**ABC-type organic anion transporter ABCA8A (Abca8a) in Mus musculus [Q8K442]**

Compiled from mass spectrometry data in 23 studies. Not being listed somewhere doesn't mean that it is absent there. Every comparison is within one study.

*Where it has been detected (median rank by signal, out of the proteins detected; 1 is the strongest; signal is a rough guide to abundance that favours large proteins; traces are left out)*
tendon  #240 of 2300 (1 study)
lung neutrophils  #1500 of 3800 (1 study)
dorsal root ganglion  #2400 of 7600 (2 studies, 2400 to 2500)
retina  #2400 of 5300 (6 studies, 96 to 2800)
neural retina  #3100 of 6200 (2 studies, 1600 to 4600)
striatum  #3900 of 7800 (1 study)
thoracic aorta  #4300 of 7900 (1 study)

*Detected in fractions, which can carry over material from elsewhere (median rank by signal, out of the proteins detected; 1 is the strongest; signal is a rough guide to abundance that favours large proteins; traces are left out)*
retina outer nuclear layer, outer nuclear layer  #310 of 3200 (1 study)
retina, membranes  #360 of 2600 (2 studies, 170 to 560)
retina photoreceptor segments, photoreceptor segments  #730 of 3000 (1 study)

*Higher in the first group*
oxaliplatin (50 uM, 48 h) vs vehicle, in cultured dorsal root ganglion explants of adult wild-type mice: 1.6× (n=4)

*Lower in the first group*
SEKI melanoma xenograft cachexia vs tumour-free controls, females, in liver of BALB/c nude mice: 1.8× (n=2)
C26 tumour-bearing cachexia vs PBS control, both vehicle-treated, in liver of adult male CD2F1 mice: 1.9× (n=4)
imiquimod with vehicle gel vs vehicle gel only, in back skin of adult mice: 1.6× (n=6)

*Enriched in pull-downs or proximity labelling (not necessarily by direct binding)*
anti-DDX41 pull-down from wild-type vs IgG control pull-down, in anti-DDX41 or IgG immunoprecipitates from mouse retina: quantified only in WT DDX41 IP (n=4)

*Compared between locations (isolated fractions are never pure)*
GFP-positive interneurons vs GFP-negative cells, both sham, in Mus musculus: 8.3× higher (n=6)
outer nuclear layer vs photoreceptor segments, in control mice, in Mus musculus: 2.9× higher (n=6)